## T3SS effector protein EspB (espB) in Citrobacter rodentium

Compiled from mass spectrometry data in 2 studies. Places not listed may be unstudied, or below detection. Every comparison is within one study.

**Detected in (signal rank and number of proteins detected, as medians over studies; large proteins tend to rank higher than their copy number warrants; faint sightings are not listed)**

colon epithelium (Mus musculus with Citrobacter rodentium) [#2100 of 6300 (1 study)]

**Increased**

EpCAM+ colonic epithelial cells sorted from distal colon of C57BL/6 mice; wild-type C. rodentium-attached cells (6 dpi) vs uninfected: 26x (n=3)
EpCAM+ colonic epithelial cells sorted from distal colon of C57BL/6 mice; CRM12 C. rodentium-attached cells (6 dpi) vs uninfected: 9.2x (n=3)
EpCAM+ colonic epithelial cells sorted from distal colon of C57BL/6 mice; C. rodentium-attached vs non-attached cells, wild-type infection at 6 dpi: 8.4x (n=3)
EpCAM+ colonic epithelial cells sorted from distal colon of C57BL/6 mice; C. rodentium-attached vs non-attached cells, CRM12 infection at 6 dpi: 4.4x (n=3)